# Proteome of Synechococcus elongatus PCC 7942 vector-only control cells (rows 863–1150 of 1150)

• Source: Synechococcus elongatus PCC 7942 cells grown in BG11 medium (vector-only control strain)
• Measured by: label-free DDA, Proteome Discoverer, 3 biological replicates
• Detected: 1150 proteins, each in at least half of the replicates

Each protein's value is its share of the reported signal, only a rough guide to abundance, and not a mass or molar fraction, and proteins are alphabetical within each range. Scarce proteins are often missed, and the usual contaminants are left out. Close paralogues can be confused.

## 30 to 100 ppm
• aroC, Chorismate synthase [Q31RS5]
• dxr, 1-deoxy-D-xylulose 5-phosphate reductoisomerase [Q31N26]
• hisI, Histidine biosynthesis bifunctional protein HisIE [Q31LP4]
• hisS, Histidine--tRNA ligase [Q31KX6]
• mnmE, tRNA modification GTPase MnmE [Q8KPU2]
• nadK, NAD kinase [Q31M24]
• nblS, histidine kinase [Q8RQ68]
• rplB, Large ribosomal subunit protein uL2 [Q31L10]
• SEA0010, Uncharacterized protein [Q935Y6]
• secF, Protein-export membrane protein SecF [Q31RZ6]
• SEE0026, Probable glycosyltransferase [Q8KPR8]
• sigA2, RNA polymerase sigma factor SigA2 [Q31ME3]
• sqdB, SqdB [Q54734]
• Synpcc7942_0007, Gas vesicle protein [Q31SD0]
• Synpcc7942_0068, ATPase [Q31S69]
• Synpcc7942_0101, NADH:ubiquinone reductase (non-electrogenic) [Q31S36]
• Synpcc7942_0124, Thiol methyltransferase 1-like [Q31S13]
• Synpcc7942_0178, ATPase [Q31RV9]
• Synpcc7942_0180, DUF4435 domain-containing protein [Q31RV7]
• Synpcc7942_0245, Glyceraldehyde-3-phosphate dehydrogenase [Q31RP2]
• Synpcc7942_0280, CinA-like protein [Q31RK7]
• Synpcc7942_0313, Pentapeptide repeat [Q31RH4]
• Synpcc7942_0338, Ferredoxin (2Fe-2S) [Q31RE9]
• Synpcc7942_0346, Purine nucleoside phosphorylase [Q31RE1]
• Synpcc7942_0412, DUF3007 family protein [Q31R75]
• Synpcc7942_0516, C-terminal processing peptidase-2. Serine peptidase. MEROPS family S41A [Q31QX1]
• Synpcc7942_0600, non-specific serine/threonine protein kinase [Q31QN7]
• Synpcc7942_0617, Uncharacterized protein [Q31QM0]
• Synpcc7942_0652, Uncharacterized protein [Q31QI5]
• Synpcc7942_0723, Uncharacterized protein [Q31QB4]
• Synpcc7942_0757, Uncharacterized protein [Q31Q80]
• Synpcc7942_0776, Farnesyl-diphosphate synthase [Q31Q61]
• Synpcc7942_0868, ABC1 atypical kinase-like domain-containing protein [Q31PX1]
• Synpcc7942_0931, Acyl-[acyl-carrier-protein]--UDP-N-acetylglucosamine O-acyltransferase [Q31PQ8]
• Synpcc7942_0988, DUF2488 family protein [Q31PK1]
• Synpcc7942_1065, type I site-specific deoxyribonuclease [Q31PC4]
• Synpcc7942_1078, Uncharacterized protein [Q31PB1]
• Synpcc7942_1101, PDZ/DHR/GLGF [Q31P88]
• Synpcc7942_1253, Gas vesicle protein [Q31NT6]
• Synpcc7942_1382, Diguanylate cyclase/phosphodiesterase (GGDEF & EAL domains) with PAS/PAC sensor(S) [Q31NF7]
• Synpcc7942_1399, Secretion protein HlyD [Q31NE0]
• Synpcc7942_1450, ATPase [Q31N89]
• Synpcc7942_1469, Multicomponent Na+:H+ antiporter subunit B [Q31N70]
• Synpcc7942_1494, DUF3153 domain-containing protein [Q31N45]
• Synpcc7942_1589, Modulator of DNA gyrase [Q31MV0]
• Synpcc7942_1639, ATPase [Q31MQ0]
• Synpcc7942_1658, DUF2214 domain-containing protein [Q31MN1]
• Synpcc7942_1734, Ferredoxin-thioredoxin reductase, catalytic chain [Q31MF5]
• Synpcc7942_1737, Iron-regulated ABC transporter permease protein SufD [Q31MF2]
• Synpcc7942_1769, Uncharacterized protein [Q31MC0]
• Synpcc7942_1791, Glucose/Sorbosone dehydrogenase domain-containing protein [Q31M98]
• Synpcc7942_1801, AB hydrolase-1 domain-containing protein [Q31M88]
• Synpcc7942_1866, DUF1824 domain-containing protein [Q31M23]
• Synpcc7942_1923, Sigma-24 (FecI-like) [Q31LW6]
• Synpcc7942_1957, Cyclic nucleotide-binding domain (cNMP-BD) protein [Q54777]
• Synpcc7942_2101, Glucose-1-phosphate thymidylyltransferase [Q31LD8]
• Synpcc7942_2137, magnesium chelatase [Q31LA2]
• Synpcc7942_2239, Diheme cytochrome c [Q31L00]
• Synpcc7942_2242, histidine kinase [Q31KZ7]
• Synpcc7942_2380, Uncharacterized protein [Q31KK9]
• Synpcc7942_2455, DUF3038 domain-containing protein [Q31KD4]
• Synpcc7942_2456, DUF4335 domain-containing protein [Q31KD3]
• Synpcc7942_2492, ATPase [Q31K97]
• Synpcc7942_2607, Exodeoxyribonuclease III [Q31JY2]
• topA, DNA topoisomerase 1 [P34185]

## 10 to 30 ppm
• anL05, ANL05 [Q8KUW8]
• bipA, Large ribosomal subunit assembly factor BipA [Q31N14]
• cbiD, Cobalt-precorrin-5B C(1)-methyltransferase [Q31RU7]
• chlB, Light-independent protochlorophyllide reductase subunit B [Q8GJN0]
• chlD, Magnesium-chelatase subunit ChlD [O07345]
• coaD, Phosphopantetheine adenylyltransferase [Q55235]
• hisA, 1-(5-phosphoribosyl)-5-[(5-phosphoribosylamino)methylideneamino] imidazole-4-carboxamide isomerase [Q8GJM0]
• hisB, Imidazoleglycerol-phosphate dehydratase [Q31S12]
• hisF, Imidazole glycerol phosphate synthase subunit HisF [Q31LF2]
• lalA, LabA-like protein LalA [Q31P46]
• mfd, Transcription-repair-coupling factor [Q31NL3]
• minC, Probable septum site-determining protein MinC [Q31LN8]
• mnmA, tRNA-specific 2-thiouridylase MnmA [Q31N30]
• mtnC, Enolase-phosphatase E1 [Q31LP5]
• murD, UDP-N-acetylmuramoylalanine--D-glutamate ligase [Q31MM2]
• murG, UDP-N-acetylglucosamine--N-acetylmuramyl-(pentapeptide) pyrophosphoryl-undecaprenol N-acetylglucosamine transferase [Q31KS7]
• nirB, NirB protein [Q55283]
• nrtC, Nitrate import ATP-binding protein NrtC [P38045]
• parA, ANL32 [Q8KUU8]
• parB, ANL31 [Q8KUU9]
• plsX, Phosphate acyltransferase [Q31N85]
• prfA, Peptide chain release factor 1 [Q31L36]
• prmC, Release factor glutamine methyltransferase [Q31M26]
• rimO, Ribosomal protein uS12 methylthiotransferase RimO [Q935Y2]
• rnhA, Ribonuclease H [Q31L56]
• rnj, Ribonuclease J [Q31M43]
• rpmF, Large ribosomal subunit protein bL32 [Q31PJ2]
• rsmA, Ribosomal RNA small subunit methyltransferase A [Q31RH6]
• SEA0015, Coenzyme Q-binding protein COQ10 START domain-containing protein [Q935Y1]
• SEA0021, Uncharacterized protein [Q935X5]
• SEA0040, Type 4 fimbrial biogenesis protein PilX N-terminal domain-containing protein [Q8GIT2]
• SED0024, Uncharacterized protein SED0024 [Q79PG5]
• sek0003, Peptidase, metallopeptidases [Q8GMT3]
• sek0044, Condensin subunit ScpB [Q8GMQ3]
• sel0033, Glutathione peroxidase [Q8GMQ9]
• sepT2, Ribonuclease VapC [Q71MI7]
• smpB, SsrA-binding protein [Q31M94]
• Synpcc7942_0006, DUF948 domain-containing protein [Q31SD1]
• Synpcc7942_0023, Ca(2+)/H(+) antiporter [Q31SB4]
• Synpcc7942_0028, Alpha/beta hydrolase [Q31SA9]
• Synpcc7942_0047, TPR repeat [Q31S90]
• Synpcc7942_0050, Glycosyltransferase [Q31S87]
• Synpcc7942_0051, TPR repeat [Q31S86]
• Synpcc7942_0053, Glycosyltransferase 2-like domain-containing protein [Q31S84]
• Synpcc7942_0055, N-acetyltransferase domain-containing protein [Q31S82]
• Synpcc7942_0066, ABC-type uncharacterized transport system domain-containing protein [Q31S71]
• Synpcc7942_0082, ATPase [Q31S55]
• Synpcc7942_0087, Peptidase M50 domain-containing protein [Q31S50]
• Synpcc7942_0131, Cyclic nucleotide-binding domain (cNMP-BD) protein [Q31S06]
• Synpcc7942_0144, DUF4281 domain-containing protein [Q31RZ3]
• Synpcc7942_0151, Response regulator receiver modulated diguanylate cyclase [Q31RY6]
• Synpcc7942_0168, Lipoprotein [Q31RW9]
• Synpcc7942_0187, HlyC/CorC family transporter [Q31RV0]
• Synpcc7942_0229, Uncharacterized protein [Q31RQ8]
• Synpcc7942_0241, 23S rRNA (Uracil-5-)-methyltransferase RumA [Q31RP6]
• Synpcc7942_0252, CP12 domain-containing protein [Q31RN5]
• Synpcc7942_0341, Plastid lipid-associated protein/fibrillin conserved domain-containing protein [Q31RE6]
• Synpcc7942_0351, ABC transport system substrate-binding protein [Q31RD6]
• Synpcc7942_0356, DUF751 family protein [Q31RD1]
• Synpcc7942_0376, Zinc protease protein [Q31RB1]
• Synpcc7942_0448, Zinc metalloprotease [Q31R39]
• Synpcc7942_0484, Abortive infection protein [Q31R03]
• Synpcc7942_0490, Diguanylate cyclase with PAS/PAC sensor [Q31QZ7]
• Synpcc7942_0528, Lipopolysaccharide biosynthesis proteins LPS [Q31QV9]
• Synpcc7942_0574, DUF3598 domain-containing protein [Q31QR3]
• Synpcc7942_0599, Transcriptional regulator, TetR family [Q31QN8]
• Synpcc7942_0615, Rhodanese-like [Q31QM2]
• Synpcc7942_0621, Uncharacterized protein [Q31QL6]
• Synpcc7942_0650, N-acetyltransferase domain-containing protein [Q31QI7]
• Synpcc7942_0706, Precorrin decarbocylase [Q31QD1]
• Synpcc7942_0735, DUF2190 family protein [Q31QA2]
• Synpcc7942_0780, Serine/threonine protein kinase [Q31Q57]
• Synpcc7942_0809, Glycosyltransferase RgtA/B/C/D-like domain-containing protein [Q31Q28]
• Synpcc7942_0811, Na+/H+ antiporter [Q31Q26]
• Synpcc7942_0823, Permease [Q31Q14]
• Synpcc7942_0847, Twitching motility protein [Q31PZ1]
• Synpcc7942_0859, histidine kinase [Q31PY0]
• Synpcc7942_0870, YcfA-like [Q31PW9]
• Synpcc7942_0877, Elongator protein 3/MiaB/NifB [Q31PW2]
• Synpcc7942_0895, Pyridine nucleotide-disulphide oxidoreductase dimerisation domain-containing protein [Q31PU4]
• Synpcc7942_0899, DUF6816 domain-containing protein [Q31PU0]
• Synpcc7942_0926, TPR repeat [Q31PR3]
• Synpcc7942_0944, tetrahydrofolate synthase [Q31PP5]
• Synpcc7942_0950, Multiple sugar transport system substrate-binding protein [Q31PN9]
• Synpcc7942_0972, YjgF-like protein [Q31PL7]
• Synpcc7942_0994, Lipoprotein [Q31PJ5]
• Synpcc7942_1032, Circularly permuted ATP-grasp type 2 domain-containing protein [Q31PF7]
• Synpcc7942_1033, DUF403 domain-containing protein [Q31PF6]
• Synpcc7942_1045, Amidase enhancer-like [Q31PE4]
• Synpcc7942_1067, DUF4145 domain-containing protein [Q31PC2]
• Synpcc7942_1087, NAD-dependent epimerase/dehydratase domain-containing protein [Q31PA2]
• Synpcc7942_1094, Transcriptional activator, TenA family [Q31P95]
• Synpcc7942_1117, EcsC family protein [Q31P72]
• Synpcc7942_1144, LPS export ABC transporter periplasmic protein LptC [Q31P45]
• Synpcc7942_1169, Oligopeptide-binding protein of oligopeptide ABC transporter [Q31P20]
• Synpcc7942_1243, Cyclic nucleotide-binding domain (cNMP-BD) protein [Q31NU6]
• Synpcc7942_1252, DNA repair protein RAD32-like [Q31NT7]
• Synpcc7942_1263, N6-adenine-specific DNA methylase-like [Q31NS6]
• Synpcc7942_1269, Magnesium transporter MgtE [Q31NS0]
• Synpcc7942_1304, Uncharacterized protein [Q31NN5]
• Synpcc7942_1305, ATPase [Q31NN4]
• Synpcc7942_1330, Methyltransferase type 11 domain-containing protein [Q31NK9]
• Synpcc7942_1337, Integrins alpha chain [Q31NK2]
• Synpcc7942_1361, Pentapeptide repeat [Q31NH8]
• Synpcc7942_1368, SH3b domain-containing protein [Q31NH1]
• Synpcc7942_1384, DUF306 domain-containing protein [Q31NF5]
• Synpcc7942_1400, Beta-xylanase [Q31ND9]
• Synpcc7942_1409, Iron transport system substrate-binding protein [Q31ND0]
• Synpcc7942_1417, SLH domain-containing protein [Q31NC2]
• Synpcc7942_1465, Transcriptional regulator, BadM/Rrf2 family [Q31N74]
• Synpcc7942_1468, Multicomponent Na+:H+ antiporter subunit B [Q31N71]
• Synpcc7942_1473, Multicomponent Na+:H+ antiporter subunit D [Q31N66]
• Synpcc7942_1485, Glutaredoxin 2 [Q31N54]
• Synpcc7942_1510, Group3 RNA polymerase sigma factor SigF [Q31N29]
• Synpcc7942_1526, RING-type E3 ubiquitin transferase [Q31N13]
• Synpcc7942_1529, Polysaccharide pyruvyl transferase domain-containing protein [Q31N10]
• Synpcc7942_1533, Succinate dehydrogenase subunit B [Q31N06]
• Synpcc7942_1536, Probable amidotransferase [Q31N03]
• Synpcc7942_1618, Single-stranded nucleic acid binding R3H [Q31MS1]
• Synpcc7942_1632, Uncharacterized protein [Q31MQ7]
• Synpcc7942_1649, Rubrerythrin [Q31MP0]
• Synpcc7942_1676, EcsC family protein [Q31ML3]
• Synpcc7942_1703, Alpha-mannosidase [Q31MI6]
• Synpcc7942_1706, DUF3769 domain-containing protein [Q31MI3]
• Synpcc7942_1709, Small GTP-binding protein domain [Q31MI0]
• Synpcc7942_1716, Diguanylate cyclase/phosphodiesterase with PAS/PAC sensor(S) [Q31MH3]
• Synpcc7942_1729, Potassium-transporting ATPase D chain [Q31MG0]
• Synpcc7942_1747, NADP-dependent oxidoreductase domain-containing protein [Q31ME2]
• Synpcc7942_1748, Methyltransferase type 11 domain-containing protein [Q31ME1]
• Synpcc7942_1749, Ferredoxin [Q31ME0]
• Synpcc7942_1752, Armadillo:PBS lyase HEAT-like repeat [Q31MD7]
• Synpcc7942_1755, Sodium:proline symporter [Q31MD4]
• Synpcc7942_1766, Cytochrome d ubiquinol oxidase, subunit II [Q31MC3]
• Synpcc7942_1787, SUF system FeS assembly protein [Q31MA2]
• Synpcc7942_1789, Heat shock protein DnaJ-like [Q31MA0]
• Synpcc7942_1816, histidine kinase [Q31M73]
• Synpcc7942_1861, Periplasmic binding protein of ABC transporter for natural amino acids [Q31M28]
• Synpcc7942_1870, Secretion protein HlyD [Q31M19]
• Synpcc7942_1887, Probable mannosyltransferase [Q31M02]
• Synpcc7942_1893, ATPase [Q31LZ6]
• Synpcc7942_1899, DUF985 domain-containing protein [Q31LZ0]
• Synpcc7942_1900, Deoxycytidine triphosphate deaminase [Q31LY9]
• Synpcc7942_1902, Glycosyltransferase [Q31LY7]
• Synpcc7942_1930, DUF1995 domain-containing protein [Q31LV9]
• Synpcc7942_1961, Ferripyochelin binding protein [Q31LS8]
• Synpcc7942_1986, Processing protease [Q31LQ3]
• Synpcc7942_2000, peptidoglycan glycosyltransferase [Q31LN9]
• Synpcc7942_2005, Anti-sigma factor [Q31LN4]
• Synpcc7942_2013, Uncharacterized protein [Q31LM6]
• Synpcc7942_2014, WD40-like Beta Propeller [Q31LM5]
• Synpcc7942_2033, Methyltransferase type 11 domain-containing protein [Q31LK6]
• Synpcc7942_2060, Pyridoxal phosphate homeostasis protein [Q31LH9]
• Synpcc7942_2095, C-type lysozyme inhibitor domain-containing protein [Q31LE4]
• Synpcc7942_2096, Diguanylate cyclase with GAF sensor [Q31LE3]
• Synpcc7942_2099, dTDP-4-dehydrorhamnose reductase [Q31LE0]
• Synpcc7942_2100, dTDP-glucose 4,6-dehydratase [Q31LD9]
• Synpcc7942_2111, Xylose repressor [Q31LC8]
• Synpcc7942_2115, N-acetyltransferase domain-containing protein [Q31LC4]
• Synpcc7942_2126, Uncharacterized protein Synpcc7942_2126 [P35086]
• Synpcc7942_2133, Glyoxalase-like domain-containing protein [Q31LA6]
• Synpcc7942_2135, Phosphate ABC transporter permease [Q31LA4]
• Synpcc7942_2145, CN hydrolase domain-containing protein [Q31L94]
• Synpcc7942_2163, Uncharacterized protein [Q31L76]
• Synpcc7942_2168, ATP-dependent DNA helicase [Q31L71]
• Synpcc7942_2181, Zinc metalloprotease [Q31L58]
• Synpcc7942_2202, HNH nuclease [Q31L37]
• Synpcc7942_2256, DUF1400 domain-containing protein [Q31KY3]
• Synpcc7942_2278, WYL domain-containing protein [Q31KW1]
• Synpcc7942_2300, DUF3464 domain-containing protein [Q31KT9]
• Synpcc7942_2329, Metal dependent phosphohydrolase [Q31KR0]
• Synpcc7942_2355, Phasin family protein [Q31KN4]
• Synpcc7942_2371, Acyl-[acyl-carrier-protein]--UDP-N-acetylglucosamine O-acyltransferase [Q31KL8]
• Synpcc7942_2372, DUF1611 domain-containing protein [Q31KL7]
• Synpcc7942_2383, Nucleotide binding protein, PINc [Q31KK6]
• Synpcc7942_2402, Agmatine deiminase [Q31KI7]
• Synpcc7942_2403, DUF2470 domain-containing protein [Q31KI6]
• Synpcc7942_2429, Biopolymer transport ExbB like protein [Q31KG0]
• Synpcc7942_2435, SAM-dependent methyltransferase [Q31KF4]
• Synpcc7942_2532, AB hydrolase-1 domain-containing protein [Q31K57]
• Synpcc7942_2534, Diguanylate cyclase with GAF sensor [Q31K55]
• Synpcc7942_2535, Diguanylate cyclase (GGDEF domain) with PAS/PAC and GAF sensors [Q31K54]
• Synpcc7942_2597, Adenylate cyclase [Q31JZ2]
• Synpcc7942_B2635, ANL06 [Q8KUW7]
• trpB, Tryptophan synthase beta chain [Q31L96]
• txlA, Thiol:disulfide interchange protein TxlA [P35088]
• tyrS, Tyrosine--tRNA ligase [Q31K19]
• uvrB, UvrABC system protein B [Q31QS4]

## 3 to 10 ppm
• cpmA, Circadian phase modifier [Q9WWQ0]
• ispE, 4-diphosphocytidyl-2-C-methyl-D-erythritol kinase [Q31RH7]
• polA, DNA polymerase I [Q31RU3]
• proB, Glutamate 5-kinase [Q31L42]
• purN, Phosphoribosylglycinamide formyltransferase [Q31PN1]
• rimP, Ribosome maturation factor RimP [Q31LL6]
• SEA0027, Band 7 protein [Q54704]
• SEC0015, Peptidase M14, carboxypeptidase A [Q8KPU3]
• sek0007, Putative low molecular weight protein tyrosine phosphatase slr0328 [Q8GMS9]
• sphX, Protein SphX [P39665]
• Synpcc7942_0025, DUF1400 domain-containing protein [Q31SB2]
• Synpcc7942_0040, 7,8-dihydroneopterin aldolase [Q31S97]
• Synpcc7942_0111, DnaK protein-like [Q31S26]
• Synpcc7942_0173, 3'-Phosphoadenosine 5'-phosphosulfate (PAPS) 3'-phosphatase-like [Q31RW4]
• Synpcc7942_0196, Beta-carotene 15,15'-dioxygenase [Q31RU1]
• Synpcc7942_0199, DUF2231 domain-containing protein [Q31RT8]
• Synpcc7942_0392, peptidoglycan lytic exotransglycosylase [Q31R95]
• Synpcc7942_0416, CopG-like ribbon-helix-helix domain-containing protein [Q31R71]
• Synpcc7942_0562, DUF3531 domain-containing protein [Q31QS5]
• Synpcc7942_0577, Ssl1498 family light-harvesting-like protein [Q31QR0]
• Synpcc7942_0585, PDZ/DHR/GLGF [Q31QQ2]
• Synpcc7942_0882, Peptidase S16, lon-like [Q31PV7]
• Synpcc7942_1362, Uncharacterized protein [Q31NH7]
• Synpcc7942_1394, PDZ/DHR/GLGF [Q31NE5]
• Synpcc7942_1459, Gcp-like domain-containing protein [Q31N80]
• Synpcc7942_1788, DUF3971 domain-containing protein [Q31MA1]
• Synpcc7942_1881, L-aspartate oxidase [Q31M08]
• Synpcc7942_1979, Membrane protein-like [Q9ALA6]
• Synpcc7942_2084, Chlorophyll synthase [Q31LF5]
• Synpcc7942_2139, Probable glutathione S-transferase [Q31LA0]
• Synpcc7942_2392, AAA domain-containing protein [Q31KJ7]
• Synpcc7942_2596, Probable oxidoreductase [Q31JZ3]
• uvrA, UvrABC system protein A [Q31PZ0]

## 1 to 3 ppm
• Synpcc7942_0299, Cell shape-determining protein MreC [Q31RI8]
• Synpcc7942_1508, SPOR domain-containing protein [Q31N31]
• Synpcc7942_1557, RNA polymerase sigma factor [Q31MY2]